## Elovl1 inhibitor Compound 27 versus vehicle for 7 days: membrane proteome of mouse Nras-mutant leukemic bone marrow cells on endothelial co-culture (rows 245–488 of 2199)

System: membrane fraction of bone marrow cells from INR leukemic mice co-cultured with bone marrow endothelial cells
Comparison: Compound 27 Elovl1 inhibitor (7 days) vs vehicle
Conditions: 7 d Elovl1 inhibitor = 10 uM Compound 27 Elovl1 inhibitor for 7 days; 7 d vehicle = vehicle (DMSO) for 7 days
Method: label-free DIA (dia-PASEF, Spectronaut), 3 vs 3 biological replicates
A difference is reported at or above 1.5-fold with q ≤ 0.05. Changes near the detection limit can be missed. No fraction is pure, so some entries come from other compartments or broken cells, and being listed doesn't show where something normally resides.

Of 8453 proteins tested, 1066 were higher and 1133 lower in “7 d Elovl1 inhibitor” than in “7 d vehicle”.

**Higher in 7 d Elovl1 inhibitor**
Gene,Accession,Fold change,Consistent replicates
Abcg2,Q7TMS5,3.2x,3/3
Pepd,Q11136,3.1x,3/3
Nfe2l2,Q60795,3.1x,3/3
Cfb,P04186,3.1x,3/3
Fcgr4,A0A0B4J1G0,3.1x,3/3
Ckb,Q04447,3.1x,3/3
Rpl19,P84099,3.1x,3/3
Cyp2j6,O54750,3.1x,3/3
Galnt18,Q8K1B9,3.1x,3/3
Slc38a2,Q8CFE6,3.1x,3/3
Samtor,Q8BXK4,3.1x,3/3
Hpx,Q91X72,3.1x,3/3
Coa3,Q9D2R6,3.1x,3/3
Zfpl1,Q9DB43,3.1x,3/3
C3ar1,O09047,3x,3/3
Gas6,Q61592,3x,3/3
Cadm1,Q8R5M8,3x,3/3
Kcnk13,Q8R1P5,3x,3/3
Ms4a6d,Q99N07,3x,3/3
Plekhm3,Q8BM47,3x,3/3
Oas3,Q8VI93,3x,3/3
Vwf,Q8CIZ8,3x,3/3
Igf2bp2,Q5SF07,3x,3/3
Coro2a,Q8C0P5,3x,3/3
Serpinb8,O08800,2.9x,3/3
Rchy1,Q9CR50,2.9x,3/3
Ociad2,Q9D8W7,2.9x,3/3
Parvb,Q9ES46,2.9x,3/3
Slc7a8,Q9QXW9,2.9x,3/3
Eva1c,P58659,2.9x,3/3
Csnk1a1,Q8BK63,2.9x,3/3
Evl,P70429,2.9x,3/3
Nrp2,O35375,2.9x,3/3
Stab2,Q8R4U0,2.9x,3/3
Lamb2,Q61292,2.9x,3/3
Syn1,O88935,2.9x,3/3
Unc93b1,Q8VCW4,2.9x,3/3
Mrpl27,Q99N92,2.9x,3/3
Trem2,Q99NH8,2.9x,3/3
Tmem127,Q8BGP5,2.8x,3/3
Cttnbp2nl,Q99LJ0,2.8x,3/3
Rtp4,Q9ER80,2.8x,3/3
Ybx1,P62960,2.8x,3/3
Armcx2,Q6A058,2.8x,3/3
Arl5c,Q6P068,2.8x,3/3
Mcoln2,Q8K595,2.8x,3/3
Ttyh3,Q6P5F7,2.8x,3/3
Stfa3,P35173,2.8x,3/3
Rdh5,O55240,2.8x,3/3
Plxnd1,Q3UH93,2.8x,3/3
Tlr3,Q99MB1,2.8x,3/3
Cox20,Q9D7J4,2.7x,3/3
Cd38,P56528,2.7x,3/3
Flcn,Q8QZS3,2.7x,3/3
Col4a2,P08122,2.7x,3/3
Lgmn,O89017,2.7x,3/3
Abca1,P41233,2.7x,3/3
Mfap3l,Q9D3X9,2.7x,3/3
Nhsl3,A2A7S8,2.7x,3/3
Lclat1,Q3UN02,2.7x,3/3
Mertk,Q60805,2.7x,3/3
Mrc1,Q61830,2.7x,3/3
Dnai7,Q6TDU8,2.7x,3/3
Cd200,O54901,2.7x,3/3
Fzd6,Q61089,2.7x,3/3
Clec4e,Q9R0Q8,2.7x,3/3
Mpzl1,Q3TEW6,2.7x,3/3
C5ar1,P30993,2.7x,3/3
Cd180,Q62192,2.7x,3/3
Cd63,P41731,2.6x,3/3
Slc11a1,P41251,2.6x,3/3
Ifit1,Q64282,2.6x,3/3
P2rx4,Q9JJX6,2.6x,3/3
Gdpd1,Q9CRY7,2.6x,3/3
Snx8,Q8CFD4,2.6x,3/3
Gprc5b,Q923Z0,2.6x,3/3
Slc6a8,Q8VBW1,2.6x,3/3
Selenop,P70274,2.6x,3/3
Pltp,P55065,2.6x,3/3
Ltbp3,Q61810,2.6x,3/3
Abhd6,Q8R2Y0,2.6x,3/3
Arl6ip1,Q9JKW0,2.6x,3/3
Marchf1,Q6NZQ8,2.6x,3/3
Tpst1,O70281,2.6x,3/3
Mbtps2,Q8CHX6,2.6x,3/3
Acp2,P24638,2.6x,3/3
Prelid3b,Q9CYY7,2.6x,3/3
Pgap1,Q3UUQ7,2.6x,3/3
Fpr1,P33766,2.6x,3/3
Fkbp9,Q9Z247,2.5x,3/3
Psd3,Q2PFD7,2.5x,3/3
Fam120c,Q8C3F2,2.5x,3/3
Vkorc1,Q9CRC0,2.5x,3/3
Extl3,Q9WVL6,2.5x,3/3
Cd68,P31996,2.5x,3/3
Armcx1,Q9CX83,2.5x,3/3
Asah2,Q9JHE3,2.5x,3/3
Slc31a1,Q8K211,2.5x,3/3
Slc29a3,Q99P65,2.5x,3/3
Dipk1a,Q9D6I7,2.5x,3/3
Cd14,P10810,2.5x,3/3
Acsbg1,Q99PU5,2.5x,3/3
Myo1e,E9Q634,2.5x,3/3
Ramp2,Q9WUP0,2.5x,3/3
Cox19,Q8K0C8,2.5x,3/3
Tlr7,P58681,2.5x,3/3
Dctn4,Q8CBY8,2.5x,3/3
Rnf213,E9Q555,2.5x,3/3
Ccl9,P51670,2.5x,3/3
Upp1,P52624,2.5x,3/3
Fgfr1,P16092,2.5x,3/3
Ppic,P30412,2.5x,3/3
Ugt1a6,Q64435,2.5x,3/3
Gvin1,Q80SU7,2.5x,3/3
Agpat3,Q9D517,2.5x,3/3
Slpi,P97430,2.5x,3/3
Cyp17a1,P27786,2.4x,3/3
B4galt5,Q9JMK0,2.4x,3/3
Itpripl2,Q3UV16,2.4x,3/3
Washc4,Q3UMB9,2.4x,3/3
Abcg1,Q64343,2.4x,3/3
Adamts1,P97857,2.4x,3/3

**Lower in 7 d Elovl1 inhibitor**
Gene,Accession,Fold change,Consistent replicates
Mdc1,Q5PSV9,3.5x,3/3
Med13,Q5SWW4,3.5x,3/3
Smarca4,Q3TKT4,3.5x,3/3
S100a9,P31725,3.5x,3/3
Morf4l1,P60762,3.4x,3/3
Yeats2,Q3TUF7,3.4x,3/3
Sumo2,P61957,3.4x,3/3
Bloc1s2,Q9CWG9,3.4x,3/3
Rps6ka2,Q9WUT3,3.4x,3/3
Chdh,Q8BJ64,3.4x,3/3
Rbbp7,Q60973,3.4x,3/3
Glyr1,Q922P9,3.4x,3/3
Aldh1b1,Q9CZS1,3.4x,3/3
Elob,P62869,3.4x,3/3
Gatad1,Q920S3,3.3x,3/3
Cebpb,P28033,3.3x,3/3
Nup43,P59235,3.3x,3/3
Calr,P14211,3.3x,3/3
Dnajc9,Q91WN1,3.3x,3/3
Glrx,Q9QUH0,3.3x,3/3
Npm3,Q9CPP0,3.3x,3/3
Numa1,E9Q7G0,3.3x,3/3
Rnaseh2a,Q9CWY8,3.3x,3/3
Hnrnpl,Q8R081,3.2x,3/3
Rassf2,Q8BMS9,3.2x,3/3
Acy1,Q99JW2,3.2x,3/3
Il36g,Q8R460,3.2x,3/3
Irf2bp1,Q8R3Y8,3.2x,3/3
Pole3,Q9JKP7,3.2x,3/3
Nusap1,Q9ERH4,3.2x,2/2
Ikzf1,Q03267,3.2x,3/3
Aplp2,Q06335,3.1x,3/3
Hsph1,Q61699,3.1x,3/3
Mbd3,Q9Z2D8,3.1x,3/3
Slc2a3,P32037,3.1x,3/3
Nipsnap1,O55125,3.1x,3/3
Mpnd,Q3TV65,3.1x,3/3
Chaf1a,Q9QWF0,3.1x,3/3
Gmfg,Q9ERL7,3.1x,3/3
Ola1,Q9CZ30,3.1x,3/3
Exosc1,Q9DAA6,3.1x,3/3
Bola1,Q9D8S9,3x,3/3
Rab44,Q8CB87,3x,3/3
Vapa,Q9WV55,3x,3/3
Pnpo,Q91XF0,3x,3/3
Spns3,Q9D232,3x,3/3
Brd8,Q8R3B7,3x,2/2
Ehmt1,Q5DW34,3x,3/3
Ldlr,P35951,3x,3/3
Emilin2,Q8K482,3x,3/3
Fam136a,Q9CR98,3x,3/3
Hpdl,Q8K248,3x,3/3
Ube2i,P63280,3x,3/3
Bloc1s6,Q9R0C0,3x,3/3
Znf652,Q5DU09,3x,3/3
Pdcd7,Q9WTY1,3x,3/3
Hp,Q61646,3x,3/3
Brwd3,A2AHJ4,3x,3/3
Aldoc,P05063,3x,3/3
Cops8,Q8VBV7,3x,3/3
Fbxo7,Q3U7U3,3x,3/3
Txnl1,Q8CDN6,3x,3/3
Nos1ap,Q9D3A8,2.9x,3/3
rp9,P97762,2.9x,3/3
Setd5,Q5XJV7,2.9x,2/2
Rnaseh2c,Q9CQ18,2.9x,3/3
Atp5f1a,Q03265,2.9x,3/3
Ccdc88c,Q6VGS5,2.9x,3/3
Arid1b,E9Q4N7,2.9x,3/3
Lmna,P48678,2.9x,3/3
Ss18,Q62280,2.9x,3/3
Adgrg3,Q8R0T6,2.9x,3/3
Tmem220,Q8BP07,2.9x,3/3
Snapin,Q9Z266,2.9x,3/3
Nmrk1,Q91W63,2.9x,3/3
Nab2,Q61127,2.8x,3/3
Me2,Q99KE1,2.8x,3/3
Hspa4,Q61316,2.8x,3/3
Pgp,Q8CHP8,2.8x,3/3
Matr3,Q8K310,2.8x,3/3
Bub3,Q9WVA3,2.8x,3/3
Siglec5,Q920G3,2.8x,3/3
Sumo1,P63166,2.8x,3/3
Polb,Q8K409,2.8x,3/3
Akr7a2,Q8CG76,2.8x,3/3
Tra2a,Q6PFR5,2.8x,3/3
Hscb,Q8K3A0,2.8x,3/3
Lrrc47,Q505F5,2.8x,3/3
Mif,P34884,2.8x,3/3
Sgip1,Q8VD37,2.8x,3/3
Tnfrsf18,O35714,2.8x,3/3
Macroh2a1,Q9QZQ8,2.8x,3/3
Golga2,Q921M4,2.8x,3/3
Adi1,Q99JT9,2.8x,3/3
Alkbh3,Q8K1E6,2.8x,3/3
Bloc1s1,O55102,2.8x,3/3
Tspan2,Q922J6,2.7x,3/3
Mcee,Q9D1I5,2.7x,3/3
Foxk1,P42128,2.7x,3/3
Timm10,P62073,2.7x,3/3
Lsg1,Q3UM18,2.7x,3/3
Hspa2,P17156,2.7x,3/3
Ube2h,P62257,2.7x,3/3
Nubp1,Q9R060,2.7x,3/3
Lsm3,P62311,2.7x,3/3
Hmg20a,Q9DC33,2.7x,3/3
Hspa8,P63017,2.7x,3/3
Nmnat3,Q99JR6,2.7x,3/3
Znf207,Q9JMD0,2.7x,3/3
Nasp,Q99MD9,2.7x,3/3
Tcf20,Q9EPQ8,2.7x,3/3
Spen,Q62504,2.7x,3/3
Hadh,Q61425,2.7x,3/3
Znf800,Q0VEE6,2.7x,3/3
Sort1,Q6PHU5,2.7x,3/3
Pclaf,Q9CQX4,2.7x,3/3
Med27,Q9DB40,2.7x,3/3
Rlig1,Q8BHN7,2.7x,3/3
Rprd2,Q6NXI6,2.7x,3/3
Tspan32,Q9JHH2,2.7x,3/3
Rrbp1,Q99PL5,2.7x,3/3
Enpp1,P06802,2.6x,3/3